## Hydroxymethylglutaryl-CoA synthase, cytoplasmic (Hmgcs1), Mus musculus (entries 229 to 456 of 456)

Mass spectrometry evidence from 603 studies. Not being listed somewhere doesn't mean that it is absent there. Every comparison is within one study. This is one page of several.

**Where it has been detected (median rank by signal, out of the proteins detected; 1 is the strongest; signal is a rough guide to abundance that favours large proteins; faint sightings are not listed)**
  spleen; rank 4000 of 8100 (5 studies, 2600 to 5600)
  muscle stem cells; rank 3700 of 6900 (1 study)
  hepatoma cells; rank 4200 of 8600 (1 study)
  nucleus pulposus; rank 2900 of 4300 (1 study)
  hippocampal graft (Homo sapiens with Mus musculus); rank 4000 of 7600 (1 study)
  left ventricle; rank 3300 of 5000 (2 studies, 3000 to 3600)
  pancreatic islets; rank 4100 of 7200 (2 studies, 4000 to 4100)
  spinal cord macrophages; rank 4400 of 8400 (1 study)
  thoracic aorta; rank 4500 of 7900 (1 study)
  LM3 cells; rank 4000 of 5800 (1 study)
  glomeruli; rank 5300 of 9700 (1 study)
  brain endothelial cells; rank 5000 of 7200 (1 study)

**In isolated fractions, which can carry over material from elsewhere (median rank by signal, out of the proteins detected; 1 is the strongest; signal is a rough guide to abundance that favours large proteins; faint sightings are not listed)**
  liver, cytoplasm; rank 200 of 6600 (1 study)
  cortical neuron soma, soma; rank 240 of 5800 (1 study)
  SCLC cells, extracellular vesicles; rank 170 of 2300 (1 study)
  cortical neuron neurites, neurites; rank 320 of 4500 (1 study)
  small intestinal epithelial cells, cytosol; rank 360 of 4900 (1 study)
  epiblast stem cells, chromatin; rank 330 of 4000 (1 study)
  cortical cultures, culture medium; rank 290 of 2500 (1 study)
  brain and spinal cord, myelin; rank 410 of 4400 (1 study)
  MC38 cells, culture medium; rank 270 of 1800 (1 study)
  cortical cultures, culture medium (Mus musculus with Human alphaherpesvirus 1); rank 350 of 2600 (1 study)
  mesothelial cells, cytosol; rank 460 of 4200 (1 study)
  bone marrow, cytoplasm; rank 630 of 7300 (1 study)
  early differentiated embryonic stem cells, chromatin; rank 520 of 4200 (1 study)
  embryonic stem cells, cytosol; rank 510 of 3300 (1 study)
  primary myoblasts, cytoplasm; rank 580 of 3800 (1 study)
  embryonic fibroblasts, cytoplasm; rank 440 of 2000 (1 study)
  embryonic stem cells, nucleus; rank 710 of 4200 (1 study)
  T-cell blasts, T-cell immunological synaptosomes; rank 640 of 3300 (1 study)
  hepatic stellate cells, cytosol; rank 630 of 3100 (1 study)
  stem cells, chromatin; rank 750 of 4300 (1 study)
  T-cell blasts, exosomes; rank 700 of 3100 (1 study)
  frontal cortex, synaptosomes; rank 710 of 3000 (1 study)
  C2C12 cells, cytoplasm; rank 1200 of 6900 (1 study)
  astrocytes, culture medium; rank 880 of 3400 (1 study)
  pancreatic cancer cells, culture medium; rank 800 of 2800 (1 study)
  gonadal white adipocytes, culture medium; rank 1300 of 6900 (1 study)
  embryonic stem cells, chromatin; rank 1200 of 5700 (2 studies, 1000 to 1300)
  heart, mitochondria; rank 900 of 3000 (1 study)
  cerebral cortex, cytosol; rank 1500 of 8200 (1 study)
  hippocampus, cytosol; rank 1600 of 7800 (1 study)
  liver, post-nuclear supernatant; rank 1100 of 3800 (1 study)
  cerebral cortex, synaptosomes; rank 1400 of 4800 (1 study)
  cerebral cortex, synaptoneurosomes; rank 1900 of 8600 (1 study)
  brain endothelial cells, extracellular vesicles; rank 1400 of 4900 (1 study)
  inferior colliculus, synaptosome-enriched P2 fraction; rank 1400 of 4700 (1 study)
  brain microvessels, microvascular fragments; rank 2500 of 9100 (1 study)
  bone marrow, membranes; rank 2500 of 8500 (1 study)

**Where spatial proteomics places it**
  cytoplasm; liver

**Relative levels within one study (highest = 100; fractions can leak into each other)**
  liver 100, kidney 64, brain 38
  BV-2 cells 100, cultured microglia 82, microglia 19
  liver 100, kidney 57, brain 39
  liver 100, kidney 76, large intestine 53, gonadal adipose tissue 52, down to skeletal muscle 7
  fractions of neural stem cells: cytosol 100, whole 48, nucleus 4
  frontal cortex 100, hippocampus 82, tectum 76, olfactory bulb 68, down to cerebellum 48
  fractions of 4T1 cells: small extracellular vesicles 100, motile vesicles 93, blebbisomes 88, large extracellular vesicles 59, down to 2800 g pellet 19

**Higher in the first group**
  low-quality vs standard-quality feeder layer, medium at 16 h, in conditioned medium of lethally irradiated mouse 3T3-J2 fibroblast feeder cells: 2.4× (n=3)
  LPS + IL-4 stimulation vs naive, in primary B cells from mouse lymph nodes, activated in culture: 220× (n=3)
  activated vs naive, in primary B cells from mouse lymph nodes: 83× (n=3)
  LPS and IL-4 (24 h) vs naive, in CD19+ B cells sorted from lymph nodes of adult C57BL/6 mice: 39× (n=3)
  anti-CD40 (40 h) vs naive, in B cells purified from lymph nodes of adult C57BL/6 mice: 8.8× (n=3)
  anti-CD40 + IL-4 (40 h) vs naive, in B cells purified from lymph nodes of adult C57BL/6 mice: 25× (n=3)
  anti-IgM (40 h) vs naive, in B cells purified from lymph nodes of adult C57BL/6 mice: 25× (n=3)
  anti-IgM + anti-CD40 (40 h) vs naive, in B cells purified from lymph nodes of adult C57BL/6 mice: 51× (n=3); this study has 2 more such comparisons
  blastocyst vs full-grown oocyte, in blastocysts from C57BL/6J female x PWK/PhJ male mice, cultured in vitro from 8-cell embryos vs full-grown oocytes of C57BL/6J female mice: 2.1× (n=2)
  methyl beta-cyclodextrin (24 h) vs vehicle, in membrane fraction of bone marrow cells from INR leukemic mice cultured ex vivo: 1.7× (n=3)
  Compound 27 Elovl1 inhibitor (5 days) vs vehicle, in cytoplasmic fraction of bone marrow cells from INR leukemic mice co-cultured with bone marrow endothelial cells: 1.7× (n=3)
  leukemia with heterozygous mutant IL7R vs control pro/pre-B cells, in sorted CD45-intermediate B220-intermediate IgM-negative pro- and pre-B cell precursors from bone marrow of mice: 2.7× (n=3)
  leukemia with homozygous mutant IL7R vs control pro/pre-B cells, in sorted CD45-intermediate B220-intermediate IgM-negative pro- and pre-B cell precursors from bone marrow of mice: 1.9× (n=3)
  high-fat diet vs normal chow diet, in interscapular brown adipose tissue of mice: 1.7× (n=4)
  diet-induced obesity (high-fat diet) vs normal chow control, in brown adipose tissue of adult male C57BL/6J mice: 1.6× (n=6)
  T-cadherin siRNA vs control siRNA, in C2C12 mouse myotubes: 1.6× (n=4)
  CD3/CD28 stimulation for 48 h vs not stimulated, Foxk1 knockout, in CD8+ T cells from wild-type mice: 14× (n=4)
  neonatal vs normal-hearing adult, in cochleae of male BALB/c mice vs cochleae of adult male BALB/c mice: 2.4× (n=3)
  epithelial Dhps deletion vs floxed control, both infected with Citrobacter rodentium, in isolated colonic epithelial cells of mice: 3.3× (n=3)
  wild-type C. rodentium-attached cells (6 dpi) vs uninfected, in EpCAM+ colonic epithelial cells sorted from distal colon of C57BL/6 mice: 2.4× (n=3)
  CRM12 C. rodentium-attached cells (6 dpi) vs uninfected, in EpCAM+ colonic epithelial cells sorted from distal colon of C57BL/6 mice: 1.7× (n=3)
  C. rodentium-attached vs non-attached cells, wild-type infection at 6 dpi, in EpCAM+ colonic epithelial cells sorted from distal colon of C57BL/6 mice: 1.6× (n=3)
  Hpb infection (day 14) vs naive, in mast cell ST2 cKO mice, in duodenum of adult MCPT5Cre x ST2f/f mast cell ST2 conditional knockout mice: 2.7× (n=4)
  day 3 vs day 0 of reprogramming, CYLD-deficient, in mouse embryonic fibroblasts and early iPSC colonies during reprogramming with Yamanaka factors: 1.8× (n=3)
  2 mM glyoxal (8 h) vs untreated, in SV40-immortalized mouse embryonic fibroblasts: 2× (n=5)
  24 h of epiblast-like cell induction vs untreated, in mouse embryonic stem cells (E14TG2a) differentiated towards epiblast-like cells: 1.9× (n=4)
  48 h of epiblast-like cell induction vs untreated, in mouse embryonic stem cells (E14TG2a) differentiated towards epiblast-like cells: 2.3× (n=4)
  72 h of epiblast-like cell induction vs untreated, in mouse embryonic stem cells (E14TG2a) differentiated towards epiblast-like cells: 2.1× (n=4)
  epiblast-like stem cells (72 h) vs 2iL ground state, in mouse E14Tg2a embryonic stem cells: 1.9× (n=3)
  epiblast-like cells (48 h differentiation) vs naive embryonic stem cells, both wild type, in epiblast-like cells differentiated for 48 h from mouse J1 embryonic stem cells vs naive mouse J1 embryonic stem cells cultured in 2i/LIF: 5.5× (n=3)
  48 h vs 0 h, in mouse embryonic stem cell-derived gastruloids: 2× (n=3)
  72 h vs 0 h, in mouse embryonic stem cell-derived gastruloids: 2.2× (n=3)
  96 h vs 0 h, in mouse embryonic stem cell-derived gastruloids: 2.1× (n=3)
  120 h vs 0 h, in mouse embryonic stem cell-derived gastruloids: 1.6× (n=3)
  Kras G12D induction (doxycycline 24 h) vs uninduced, in organic phase (non-RNA-bound) protein fraction (OOPS) of mouse iKras pancreatic ductal adenocarcinoma cells: 1.8× (n=8)
  Kras G12D induction (doxycycline 24 h) vs uninduced, in mouse iKras pancreatic ductal adenocarcinoma cells: 2.1× (n=2)
  high-fat diet-induced obesity vs chow-fed control, in inguinal white adipose tissue of adult male C57BL/6J mice: 2× (n=5)
  wild-type Citrobacter rodentium infection vs uninfected, in intestinal epithelial cells isolated from the colon of mice: 1.4× (n=2)
  methionine-deprived diet vs control diet, both after ischemia-reperfusion injury, in kidney of male mice: 1.6× (n=3)
  Apc/Smad4 intestinal cancer cachexia vs wild-type littermates, males, in liver of C57BL/6N-background mice: 1.8× (n=2)
  SEKI melanoma xenograft cachexia vs tumour-free controls, females, in liver of BALB/c nude mice: 1.5× (n=2)
  SEKI melanoma xenograft cachexia vs tumour-free controls, males, in liver of BALB/c nude mice: 1.8× (n=2)
  Coasy ASO vs control ASO, both on CDAHFD, in liver of mice: 3.4× (n=6)
  CCl4 vs olive oil control, in liver of male C57BL/6 mice: 1.5× (n=3)
  IMT vs vehicle, both on a chow diet, in liver tissue of adult male C57BL/6N mice on a chow diet: 1.7× (n=3)
  IMT vs vehicle, both on a high-fat diet, in liver tissue of adult male C57BL/6N mice on a high-fat diet: 1.6× (n=3)
  high-fat diet vs chow diet, both vehicle-treated, in liver tissue of adult male C57BL/6N mice on a high-fat diet vs liver tissue of adult male C57BL/6N mice on a chow diet: 1.9× (n=3)
  high-fat diet vs normal chow diet, in liver of adult male C57BL/6J mice: 2.5× (n=2)
  4 weeks vs 1 week of age, in liver of C57BL/6J mice: 1.8× (n=10)
  hepatocyte Tsc1 knockout with RagA GTP vs wild type, in livers of adult female mice after 24 h fasting: 1.5× (n=4)
  lanifibranor (30 mg/kg, 21 days) vs vehicle, in liver of female Lal-/- (lysosomal acid lipase-deficient) mice: 2.6× (n=4)
  C26 tumour-bearing cachexia vs PBS control, both vehicle-treated, in liver of adult male CD2F1 mice: 1.7× (n=4)
  450 mOsm/l medium vs 350 mOsm/l control, both at 37 °C, in quiescent primary lung fibroblasts from mice, grown to confluence in culture: 1.3× (n=2)
  IL-4 and IL-33 vs untreated, in cultured primary mouse mast cells: 1.6× (n=4)
  IgE, IL-4 and IL-33 vs untreated, in cultured primary mouse mast cells: 1.7× (n=4)
  APP NL-G-F knock-in vs wild type, 12 months old, in CD11b-positive microglia isolated from cerebrum of mice: 2.6× (n=3)
  4F mini-oocytes (day 21) vs in vivo fully grown oocytes, in oocyte-like cells (mini-oocytes) induced in culture from mouse embryonic stem cells vs fully grown oocytes collected from ovaries of mice: 1.9× (n=3)
  8F mini-oocytes (day 21) vs in vivo fully grown oocytes, in oocyte-like cells (mini-oocytes) induced in culture from mouse embryonic stem cells vs fully grown oocytes collected from ovaries of mice: 2× (n=3)
  RNF185 shRNA knockdown vs empty pLKO vector control, in mouse prostate cancer MPC3 cells: 1.7× (n=3)
  CpG vs mock, in MutuDC dendritic cell line from mouse: 1.8× (n=3)
  day 3 vs day 1 after plating, wild-type Erk1, in NIH3T3 mouse fibroblast stable clones expressing human Erk1: 1.8× (n=3)
  postnatal day 5 vs day 2, in oocytes isolated from mouse ovaries: 2.9× (n=6)
  cerulein-induced acute pancreatitis vs sham, in pancreas of mice: 2.6× (n=6)
  beta-cell Vps41 knockout vs floxed control, in pancreatic islets of female mice: 2.3× (n=3)
  IFN-γ and LPS (24 h) vs untreated, in mouse RAW264.7 macrophage cell line: 4.6× (n=3, technical repeats)
  early pachytene vs zygotene spermatocytes, in sorted male germ cells from mouse testis: 1.7× (n=3)
  fluvastatin pre-treatment vs none, both LPS + IL-4 in normal medium, in splenic B cells from adult C57BL/6J mice: 2.2× (n=4)
  high-fat diet vs control diet, in subcutaneous white adipose tissue of adult male C57BL/6 mice: 3.1× (n=6)
  high-fat diet in low responders vs control diet, in subcutaneous white adipose tissue of adult male C57BL/6 mice: 2.6× (n=5)
  cold (5 °C) vs thermoneutral (30 °C), 3 weeks, in subcutaneous white adipose tissue of male C57BL/6J mice: 1.6× (n=5)
  corneal abrasion (18 h) vs basal, in Pax6+/+ mice, in tears of adult female mice: 2.7× (n=5)
  corneal abrasion (18 h) vs basal, in Pax6+/- mutant mice, in tears of adult female mice: 2× (n=5)
  Mov10l1 conditional knockout vs littermate control, in testes of adult mice: 1.5× (n=5)
  NHWD870 (4 mg/kg, 3 weeks) vs untreated, in testis of six-week-old male C57 mice: 1.4× (n=3)
  high-fat diet vs control diet, in visceral white adipose tissue of adult male C57BL/6 mice: 2.8× (n=6)
  high-fat diet in low responders vs control diet, in visceral white adipose tissue of adult male C57BL/6 mice: 2.2× (n=6)

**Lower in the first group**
  Lactobacillus reuteri lysate vs untreated, day 8 of differentiation, in 3T3-L1 adipocytes differentiated in culture: 3× (n=4)
  trametinib plus nintedanib (7 days) vs untreated, in secreted proteins in concentrated culture supernatant of mouse 9091 pancreatic cancer cells: 4.7× (n=3)
  rapamycin vs no rapamycin, both with anti-IgM + anti-CD40 + IL-4, in primary B cells from mouse lymph nodes, activated in culture: 1.7× (n=3)
  MYCi361 vs untreated, both activated, in primary B cells from mouse lymph nodes: 2.2× (n=3)
  quizartinib (24 h) vs untreated, in mouse Ba/F3 cells expressing FLT3-ITD with the insertion in the juxtamembrane domain: 6× (n=4)
  quizartinib (24 h) vs untreated, in mouse Ba/F3 cells expressing FLT3-ITD with the insertion in the tyrosine kinase domain: 4.8× (n=4)
  FOXO inhibitor vs none, both under mTOR inhibitor for 5 days, in single pre-implantation mouse embryos: 1.5× (n=4)
  dexamethasone vs untreated, in bone marrow-derived macrophages of C57BL/6 mice differentiated in culture with CSF1: 2.4× (n=3)
  LPS plus dexamethasone vs LPS alone (24 h), in bone marrow-derived macrophages differentiated in vitro with M-CSF from C57BL/6J mice: 1.7× (n=4)
  aged vs postnatal day 25, in brain of mice: 8.8× (n=3)
  4 weeks vs 1 week of age, in brain of C57BL/6J mice: 3.3× (n=9)
  10 months vs 1 month old, wild type, in crude synaptic vesicle fraction from brains of mice: 2.7× (n=3)
  Pex2 knockout vs control, in brainstem of 10-day-old mice: 1.5× (n=5)
  Emc3 knockout vs floxed control, in brown adipose tissue of mice: 2.1× (n=3)
  sorafenib vs DMSO, in C2C12 mouse myotubes: 4× (n=3)
  lysolecithin lesion at 7 dpi vs no injection, in corpus callosum of mice: 1.5× (n=4)
  lysolecithin lesion at 14 dpi vs no injection, in corpus callosum of mice: 1.5× (n=5)
  Beng50 vs untreated, wild-type cells, in cultured mouse cells with wild-type ZNG1: 2.7× (n=4)
  ZNG1 mutant vs wild type, both with Beng50, in cultured mouse cells with mutant ZNG1 vs cultured mouse cells with wild-type ZNG1: 3.3× (n=4)
  Usp30 knockout vs wild type, IL-2 maintained, in in vitro activated cytotoxic T lymphocytes from mouse, maintained in IL-2: 2.6× (n=4)
  Usp30 knockout vs wild type, both restimulated with anti-CD3 for 4.5 h, in in vitro activated cytotoxic T lymphocytes from mouse, maintained in IL-2: 2.3× (n=4)
  Usp30 knockout vs wild type, both restimulated with anti-CD3 for 4.5 h plus cycloheximide, in in vitro activated cytotoxic T lymphocytes from mouse, maintained in IL-2: 2.9× (n=4)
  CYLD-deficient vs wild-type, day 3 of reprogramming, in mouse embryonic fibroblasts and early iPSC colonies during reprogramming with Yamanaka factors: 2× (n=3)
  CYLD-deficient vs wild-type, day 4 of reprogramming, in mouse embryonic fibroblasts and early iPSC colonies during reprogramming with Yamanaka factors: 2.3× (n=3)
  cycloheximide (12 h) vs untreated (12 h), in cultured early preimplantation embryos of mice: 1.7× (n=2)
  Lonp1 siRNA knockdown (48 h) vs non-targeting siRNA, in immortalized mouse embryonic fibroblasts: 1.6× (n=3)
  Lonp1 siRNA knockdown vs non-targeting siRNA, both in Clpp knockout cells, in immortalized mouse embryonic fibroblasts: 1.6× (n=3)
  CLPP siRNA vs non-targeting control siRNA, in mouse embryonic fibroblasts: 1.9× (n=4)
  1.5 mM IMT (48 h) vs untreated control, in mouse embryonic fibroblasts: 2.2× (n=4)
  8 weeks high-fat diet vs 8 weeks regular chow, in epididymal visceral white adipose tissue of mice: 1.9× (n=5)
  Ctu1 knockout vs control, both with 50 nM rapamycin, in mouse EPP2 pancreatic cancer cells with doxycycline-induced Cas9: 2.3× (n=5)
  Elp3 knockout vs control, both with 50 nM rapamycin, in mouse EPP2 pancreatic cancer cells with doxycycline-induced Cas9: 2.4× (n=5)
  50 nM rapamycin (40 h) vs DMSO in Ctu1 knockout cells, in mouse EPP2 pancreatic cancer cells with doxycycline-induced Cas9: 2.1× (n=5)
  50 nM rapamycin (40 h) vs DMSO in Elp3 knockout cells, in mouse EPP2 pancreatic cancer cells with doxycycline-induced Cas9: 1.7× (n=5)
  heterozygous Chchd10 mutant knock-in vs wild type, in heart tissue of mice: 1.3× (n=4)
  day 4 neutrophils vs day 0 progenitors, control cells, in neutrophils differentiated from mouse Hoxb8 cells for 4 days vs mouse Hoxb8 cell-derived progenitors, before differentiation: 9× (n=3)
  LPS (24 h) vs untreated, in MARCKS knockout cells, in immortalized mouse macrophages with CRISPR MARCKS knockout: 1.6× (n=3)
  unilateral ureteral obstruction vs sham operation, in kidney of adult mice: 7.4× (n=5)
  30% caloric restriction vs ad libitum feeding, both with vehicle, in kidney of adult male C57Bl6 mice: 1.6× (n=5)
  sepsis-associated acute kidney injury vs sepsis without kidney injury, both 24 h after LPS, in kidney of adult male C57BL/6 mice: 1.5× (n=6)
  Slc33a1 knockout with empty vector vs Slc33a1 cDNA add-back, in Slc33a1 knockout KPK mouse lung cancer cells: 1.4× (n=3)
  postnatal day 1 vs embryonic day 15.5, wild type, in whole lenses of postnatal day 1 C57BL/6J mice vs whole lenses of embryonic day 15.5 C57BL/6J mice: 1.8× (n=3)
  2% cholesterol vs none, both Coasy ASO on CDAHFD, in liver of mice: 10× (n=6)
  NPLC0393 vs no NPLC0393, both with CCl4, in liver of male C57BL/6 mice: 1.5× (n=3)
  HPRT1 DsiRNA lipid nanoparticles vs no lipid nanoparticles, wild type, in liver of mice: 2× (n=3)
  advanced NASH (fibrotic) vs normal, in liver of mice: 1.9× (n=8)
  high-fat diet vs regular chow diet, 3 months, in liver of Ldlr-deficient mice: 6.5× (n=6)
  high-fat diet vs regular chow diet, 6 months, in liver of Ldlr-deficient mice: 3.9× (n=6)
  hepatocyte-specific Atg7 knockout vs control, in cytoplasmic fraction of livers from 3-month-old C57BL/6 mice: 1.6×
  long-acting glucagon analogue vs vehicle, chow diet, in liver of mice: 2.6× (n=4)
  cisplatin-treated alveolar lesions vs vehicle-treated central lesions, in microdissected small cell lung cancer tumor areas from formalin-fixed lungs of RPF genetically engineered mice: quantified only in Vehicle (n=3)
  Neisseria OMVs (50 µg/mL, 24 h) vs PBS, in mouse macrophages in culture: 1.6× (n=3)
  4-hydroxytamoxifen-induced Wnk1 deletion vs ethanol, in Wnk1 fl/- MLL-AF9 mouse leukaemia cells grown in culture: 1.5× (n=4)
  Mettl9 knockout vs wild type, in neural stem cells differentiated in culture from mouse E14 embryonic stem cells: 1.7× (n=3)
  valinomycin vs vehicle, in mouse NIH-3T3 fibroblasts: 5× (n=3)
  hydrogen peroxide-induced senescence vs untreated, in NIH 3T3 mouse fibroblasts: 2.1× (n=4)
  valinomycin with oleic acid vs valinomycin alone, in mouse NIH-3T3 fibroblasts: quantified only in Valinomycin (n=3)
  postnatal day 10 vs day 5, in oocytes isolated from mouse ovaries: 1.6× (n=6)
  siRNA knockdown vs negative control siRNA, in cultured NG2-positive pericytes from mouse skin: 1.6× (n=3)
  14-week-old vs 4-week-old females, in sciatic nerve of C57BL/6J mice: 4.5× (n=3)
  spared nerve injury vs sham surgery, 7 days after, in sciatic nerve of 4-week-old female mice: 2.8× (n=6)
  spared nerve injury vs sham surgery, 14 days after, in sciatic nerve of 4-week-old female mice: 2.5× (n=5)
  spared nerve injury vs sham surgery, 7 days after, in sciatic nerve of 4-week-old male mice: 2.3× (n=6)
  spared nerve injury vs sham surgery, 14 days after, in sciatic nerve of 4-week-old male mice: 2.7× (n=6)
  old vs young, in back skin of mice: 2.2× (n=4)
  zileuton vs vehicle gel, both with imiquimod, in back skin of adult mice: 1.6× (n=6)
  cligosiban vs vehicle gel, both with imiquimod, in back skin of adult mice: 1.7× (n=6)
  anti-IL-17RA antibody vs vehicle gel, both with imiquimod, in back skin of adult mice: 1.6× (n=6)
  retinoic acid (36 h) vs untreated, in in vitro cultured undifferentiated spermatogonia from mouse testis: 2× (n=3)

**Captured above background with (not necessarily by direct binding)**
  hydroxylamine-treated vs no-hydroxylamine control, untreated cells, in acyl-biotin exchange pull-downs from immortalized mouse bone marrow-derived macrophages: 4.4× (n=3)
  hydroxylamine-treated vs no-hydroxylamine control, LPS-stimulated cells, in acyl-biotin exchange pull-downs from immortalized mouse bone marrow-derived macrophages: 6.1× (n=3)
  CLOCK pull-down vs IgG control, ZT7, in chromatin immunoprecipitates from formaldehyde-crosslinked liver of C57BL/6N mice: 2.8× (n=4)
  Anxa1-Cre APEX2 pull-down vs Cre-negative control, Lrrk2 G2019S vehicle, in streptavidin pull-downs of APEX2-biotinylated proteins from the substantia nigra pars compacta of adult mice with Anxa1-Cre-targeted dopamine neurons: quantified only in G2019S vehicle (n=3)

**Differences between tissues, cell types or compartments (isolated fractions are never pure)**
  brain capillary fraction vs whole brain lysate, in Mus musculus: 10× lower (n=4)
  isolated brain endothelial cells vs full brain tissue, in Mus musculus: 4.4× lower (n=4)
  cerebellum vs frontal cortex, in Mus musculus: 1.9× lower (n=8)
  dorsal spinal cord vs dorsal root ganglia, in Mus musculus: 1.7× lower (n=6)
  kidney vs brain, in Mus musculus: 1.6× higher (n=2)
  kidney vs brain, in Mus musculus: 1.4× higher (n=2)
  kidney vs liver, ZT10, in Mus musculus nuclear extract: 3.3× lower (n=3)
  Lgr5-high cells vs Lgr5-low cells, in Mus musculus: 2.2× lower (n=12)
  liver vs brain, in Mus musculus: 2.6× higher (n=2)
  liver vs brain, in Mus musculus: 2.5× higher (n=2)
  lung vs liver, ZT7, in Mus musculus nuclear extract: 2× lower (n=3)
  lung vs liver, ZT10, in Mus musculus nuclear extract: 6.6× lower (n=3)
  nucleus vs whole cell input, in mouse neural stem cells: 11× lower (n=4)
  nucleus vs cytosol, in mouse neural stem cells: 23× lower (n=4)
  pDC vs cDC1, in Mus musculus: 4.4× higher (n=4)
  pDC vs cDC2, in Mus musculus: 2.9× higher (n=4)
  thymus vs spleen, in Mus musculus: quantified only in thymus (n=3)

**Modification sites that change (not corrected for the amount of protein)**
  S4 phosphorylation (Q8JZK9): 4OHT induction of cRAF-ErT2 (2 h) vs non-induced, both with DMSO, in Erk1-knockout, Erk2-null mouse embryonic stem cells expressing analogue-sensitive Erk2 Q103A and inducible cRAF-ErT2: 1.4× lower (n=3)
  S495 phosphorylation (Q8JZK9): long-acting glucagon analogue vs vehicle, chow diet, in liver of mice: 3.2× lower (n=4)
  S495 phosphorylation (Q8JZK9): Fgfr2 lacking exon 18 overexpression vs GFP, in mouse NMuMG mammary epithelial cells stably expressing the indicated construct: quantified only in Fgfr2-dE18 (n=4)
  S495 phosphorylation (Q8JZK9): Fgfr2 lacking exon 18 vs full-length Fgfr2, in mouse NMuMG mammary epithelial cells stably expressing the indicated construct: quantified only in Fgfr2-dE18 (n=4)
  S516 phosphorylation (Q8JZK9): Ybx1 shRNA knockdown vs non-targeting shRNA, in mouse Ba/F3 pro-B cells expressing JAK2 V617F: 1.7× lower (n=4)